# BT_2365, SusD homolog, Bacteroides thetaiotaomicron

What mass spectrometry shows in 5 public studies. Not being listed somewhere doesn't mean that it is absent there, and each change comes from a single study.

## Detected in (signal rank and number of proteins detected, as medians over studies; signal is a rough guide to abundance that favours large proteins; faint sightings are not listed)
  cultured cells | rank 940 of 2000 (3 studies, 620 to 1100)
  cultured cells (Bacteroides thetaiotaomicron with Agathobacter rectalis) | rank 1200 of 2000 (1 study)

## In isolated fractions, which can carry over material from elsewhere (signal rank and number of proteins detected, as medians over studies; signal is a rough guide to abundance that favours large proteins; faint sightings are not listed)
  cultured cells, membranes | rank 41 of 3200 (1 study)
  cultured cells, outer membrane vesicles | rank 47 of 760 (1 study)

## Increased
  outer membrane vesicles from cultures of Bacteroides thetaiotaomicron VPI-5482; glucose-6-phosphate dehydrogenase (BT1221) deletion vs wild type: 1.5x (n=5)

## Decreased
  whole cells of Bacteroides thetaiotaomicron VPI-5482; BT1221 (G6PDH) deletion vs wild type: 35x (n=6)
  whole cells of Bacteroides thetaiotaomicron VPI-5482; rokA deletion in ppGpp0 background vs ppGpp0 alone: 9x (n=6)